== Gallus gallus Annexin (ANXA6) [A0A8V0YRM2] ==

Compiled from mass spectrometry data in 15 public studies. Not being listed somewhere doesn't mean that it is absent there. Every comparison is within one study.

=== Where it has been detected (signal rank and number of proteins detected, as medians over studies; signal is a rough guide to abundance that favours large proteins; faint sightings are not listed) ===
- embryonic fibroblasts	no. 32 of 2300 (1 study)
- DF-1 cells (Gallus gallus with Infectious bursal disease virus)	no. 49 of 2900 (1 study)
- DF-1 cells	no. 52 of 2800 (1 study)
- DT40 cells	no. 100 of 5100 (2 studies)
- skeletal muscle	no. 58 of 1000 (1 study)
- breast muscle	no. 74 of 840 (2 studies, 60 to 87)
- chondrogenic micromass culture	no. 270 of 5900 (1 study)
- bursa of Fabricius (Gallus gallus with Reticuloendotheliosis virus)	no. 400 of 5600 (1 study)
- brain	no. 780 of 6300 (1 study)
- liver	no. 640 of 3300 (2 studies, 630 to 640)
- midbrain	no. 970 of 5800 (1 study)

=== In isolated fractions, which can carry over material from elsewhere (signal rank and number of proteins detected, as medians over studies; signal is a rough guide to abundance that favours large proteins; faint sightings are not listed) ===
- pectoralis major muscle, sarcoplasmic reticulum	no. 16 of 1700 (1 study)
- egg yolk, extracellular vesicles	no. 87 of 490 (1 study)
- DT40 cells, chromatin	no. 750 of 4200 (1 study)

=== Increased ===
- day 15 vs day 1 of chondrogenic culture — chondrogenic micromass cultures from chicken embryonic limb bud chondroprogenitor cells — 1.9-fold (n=3)
- day 6 vs day 1 of chondrogenic culture — chondrogenic micromass cultures from chicken embryonic limb bud chondroprogenitor cells — 2.2-fold (n=3)

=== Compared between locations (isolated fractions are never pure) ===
- migrasomes (collagen) vs cell body — Gallus gallus embryo cells — 4.3-fold higher (n=3)